# TNS3 (Tensin 3), Macaca fascicularis [A0A2K5X3N6]

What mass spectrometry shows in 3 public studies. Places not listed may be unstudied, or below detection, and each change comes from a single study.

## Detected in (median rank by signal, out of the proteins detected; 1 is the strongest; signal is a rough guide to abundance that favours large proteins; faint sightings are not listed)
liver; rank 2200 of 4300 (1 study)
spinal cord; rank 3100 of 5200 (1 study)

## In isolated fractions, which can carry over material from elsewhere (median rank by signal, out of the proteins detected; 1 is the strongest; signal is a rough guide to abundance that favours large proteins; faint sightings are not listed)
cerebral cortex, synaptosomes; rank 2300 of 7900 (1 study)